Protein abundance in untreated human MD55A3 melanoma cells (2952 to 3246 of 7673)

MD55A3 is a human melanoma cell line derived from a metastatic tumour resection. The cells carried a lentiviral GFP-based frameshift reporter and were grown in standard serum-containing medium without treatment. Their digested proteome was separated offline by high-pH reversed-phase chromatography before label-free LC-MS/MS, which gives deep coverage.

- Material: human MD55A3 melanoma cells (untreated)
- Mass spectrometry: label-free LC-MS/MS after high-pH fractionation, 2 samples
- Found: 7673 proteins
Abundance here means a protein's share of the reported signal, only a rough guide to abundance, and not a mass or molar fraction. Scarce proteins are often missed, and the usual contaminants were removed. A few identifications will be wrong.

- DAP3	21 ppm
- DCTN5	21 ppm
- PSMD10	21 ppm
- TNRC6B	21 ppm
- ZC3HC1	21 ppm
- NADK2	21 ppm
- MAP3K7	21 ppm
- SCARF2	21 ppm
- TRIM3	21 ppm
- PCCA	21 ppm
- INTS13	21 ppm
- UAP1L1	21 ppm
- SH3BP1	21 ppm
- NUMBL	21 ppm
- CYB5R1	21 ppm
- DSN1	21 ppm
- RAD51	21 ppm
- AFAP1	21 ppm
- GGA2	21 ppm
- AGFG2	21 ppm
- RFX5	21 ppm
- ARHGAP5	21 ppm
- PITHD1	21 ppm
- MTOR	21 ppm
- EDEM3	21 ppm
- RAB18	21 ppm
- MRPL10	21 ppm
- YARS2	21 ppm
- PHLDB2	20 ppm
- CDK13	20 ppm
- EHD3	20 ppm
- ARHGEF10	20 ppm
- LGALS8	20 ppm
- APOOL	20 ppm
- EPN1	20 ppm
- TRIP4	20 ppm
- NELFB	20 ppm
- GLRX	20 ppm
- ARHGAP18	20 ppm
- MRPL1	20 ppm
- MBD2	20 ppm
- TGFB1I1	20 ppm
- TRIM11	20 ppm
- DARS2	20 ppm
- PPP4R2	20 ppm
- ZBTB8OS	20 ppm
- UBE2D3	20 ppm
- GLUL	20 ppm
- CGAS	20 ppm
- PCLAF	20 ppm
- A0A1W2PRB8, DUF1907 domain-containing protein	20 ppm
- FRMD6	20 ppm
- RGS10	20 ppm
- GPATCH11	20 ppm
- SRA1	20 ppm
- FOXJ3	20 ppm
- MRC2	20 ppm
- REXO4	20 ppm
- RAB12	20 ppm
- NUDCD3	20 ppm
- VPS26A	20 ppm
- NOC2L	20 ppm
- LARP4B	20 ppm
- POR	20 ppm
- ITGA4	20 ppm
- ABHD14B	20 ppm
- AKAP1	20 ppm
- EHD2	20 ppm
- NEPRO	20 ppm
- CSK	20 ppm
- MYEF2	20 ppm
- BACH1	20 ppm
- PKP4	20 ppm
- NSD3	20 ppm
- LIMD2	20 ppm
- EMC8	20 ppm
- EP300	20 ppm
- WDR33	20 ppm
- MORC2	20 ppm
- MRPL49	20 ppm
- EXOC1	20 ppm
- PTBP3	20 ppm
- DPH2	20 ppm
- USP39	20 ppm
- LZTS1	20 ppm
- ATL2	20 ppm
- MRPL40	20 ppm
- NUDT4	20 ppm
- STRN3	20 ppm
- PEX19	20 ppm
- GPBP1L1	20 ppm
- RHEB	20 ppm
- TFB1M	20 ppm
- TIMM10	20 ppm
- AFG2B	20 ppm
- SLX9	20 ppm
- RIDA	19 ppm
- ARNT	19 ppm
- EEF1A2	19 ppm
- ACSS2	19 ppm
- JAK1	19 ppm
- UBE2Q1	19 ppm
- NUDT9	19 ppm
- OS9	19 ppm
- RRN3	19 ppm
- DCTD	19 ppm
- PJA2	19 ppm
- NEDD1	19 ppm
- YPEL5	19 ppm
- VGF	19 ppm
- SPAG5	19 ppm
- ARID1B	19 ppm
- ZCCHC9	19 ppm
- CSNK1A1	19 ppm
- KIF15	19 ppm
- STAM2	19 ppm
- GTF2IRD1	19 ppm
- IPO9	19 ppm
- UTP4	19 ppm
- ALDH1A1	19 ppm
- NDUFC2/NDUFC2-KCTD14	19 ppm
- PPL	19 ppm
- CASP3	19 ppm
- TRAFD1	19 ppm
- SETD7	19 ppm
- UPF2	19 ppm
- BCAM	19 ppm
- MED1	19 ppm
- IGSF8	19 ppm
- DDX55	19 ppm
- ATAD2	19 ppm
- EDC3	19 ppm
- TFB2M	19 ppm
- CAPNS1	19 ppm
- SPOUT1	19 ppm
- GET4	19 ppm
- AAMDC	19 ppm
- ASAP2	19 ppm
- SMNDC1	19 ppm
- PEX6	19 ppm
- RASAL1	19 ppm
- DYNLL1	19 ppm
- GMPPB	19 ppm
- OXA1L	19 ppm
- BTAF1	19 ppm
- LIX1L	19 ppm
- MRPL21	19 ppm
- NUDT2	19 ppm
- MAP7D3	19 ppm
- PEX14	19 ppm
- ARHGEF12	19 ppm
- RUNX2	19 ppm
- GINS3	19 ppm
- POLR1B	19 ppm
- ITPK1	19 ppm
- CKAP2L	19 ppm
- SPR	19 ppm
- SIPA1	19 ppm
- RFX1	19 ppm
- METTL1	19 ppm
- GINS1	19 ppm
- POP7	19 ppm
- PI4KB	19 ppm
- CCNB1	19 ppm
- GORASP2	19 ppm
- ZNF281	19 ppm
- PPTC7	19 ppm
- SHROOM2	19 ppm
- RABGAP1	19 ppm
- SOD3	19 ppm
- CDK9	19 ppm
- TAB1	19 ppm
- ATRX	19 ppm
- MADD	19 ppm
- CDC27	18 ppm
- UBE3A	18 ppm
- GCLC	18 ppm
- CMC4	18 ppm
- TIMP3	18 ppm
- SPECC1L	18 ppm
- NUP85	18 ppm
- PRC1	18 ppm
- NFXL1	18 ppm
- RB1	18 ppm
- CLSPN	18 ppm
- WAPL	18 ppm
- PIK3R1	18 ppm
- BICC1	18 ppm
- RSRC2	18 ppm
- CBX4	18 ppm
- EBF1	18 ppm
- NT5C	18 ppm
- JUND	18 ppm
- SLC38A10	18 ppm
- BLMH	18 ppm
- IFT74	18 ppm
- LOXL2	18 ppm
- OSGEP	18 ppm
- BLOC1S3	18 ppm
- DHX33	18 ppm
- USP47	18 ppm
- BET1L	18 ppm
- SEZ6L2	18 ppm
- DECR2	18 ppm
- YRDC	18 ppm
- BCL9L	18 ppm
- PTP4A2	18 ppm
- KIF16B	18 ppm
- COG1	18 ppm
- OSBPL8	18 ppm
- MIEF1	18 ppm
- MIA2	18 ppm
- TBL1XR1	18 ppm
- SPAST	18 ppm
- BPTF	18 ppm
- COIL	18 ppm
- WDR81	18 ppm
- TRIM9	18 ppm
- PKP3	18 ppm
- NCOR1	18 ppm
- RABAC1	18 ppm
- PAPOLA	18 ppm
- RCC1L	18 ppm
- CTSL	18 ppm
- ITGA11	18 ppm
- ANKRD34A	18 ppm
- GET3	18 ppm
- SYNE1	18 ppm
- GFPT2	18 ppm
- MOCS2	18 ppm
- ZC3H7B	18 ppm
- VPS52	18 ppm
- MED8	18 ppm
- GNE	18 ppm
- ZNRF2	18 ppm
- ZNF768	18 ppm
- SMC6	18 ppm
- SYNE3	18 ppm
- MAD2L1	18 ppm
- GTF3C3	18 ppm
- SUZ12	18 ppm
- GYS1	18 ppm
- NDUFS2	18 ppm
- ASAP1	18 ppm
- CUTC	18 ppm
- UIMC1	18 ppm
- STXBP6	17 ppm
- CPS1	17 ppm
- SAP30BP	17 ppm
- PIK3R4	17 ppm
- ZNF574	17 ppm
- RFWD3	17 ppm
- EEF2K	17 ppm
- PLXNB3	17 ppm
- MIDEAS	17 ppm
- BPGM	17 ppm
- ZNF318	17 ppm
- ATF7IP	17 ppm
- CUL4A	17 ppm
- SETD3	17 ppm
- PITPNA	17 ppm
- HGH1	17 ppm
- FADS2	17 ppm
- EIF3M	17 ppm
- ERBIN	17 ppm
- AURKB	17 ppm
- GTF2H1	17 ppm
- AKAP11	17 ppm
- CTTNBP2NL	17 ppm
- BAG5	17 ppm
- HEATR3	17 ppm
- OSTF1	17 ppm
- MRPS31	17 ppm
- CCNT1	17 ppm
- KCTD5	17 ppm
- SMAD2	17 ppm
- RSF1	17 ppm
- BIRC6	17 ppm
- MICALL1	17 ppm
- MIOS	17 ppm
- DDX59	17 ppm
- MRPL30	17 ppm
- GID8	17 ppm
- OBSL1	17 ppm
- OARD1	17 ppm
- DHX8	17 ppm
- HIGD1A	17 ppm
- TNRC18	17 ppm
- TADA3	17 ppm
- PRKCI	17 ppm
- LYRM2	17 ppm
- STK4	17 ppm
- CHD2	17 ppm
- NAB1	17 ppm
- PLK2	17 ppm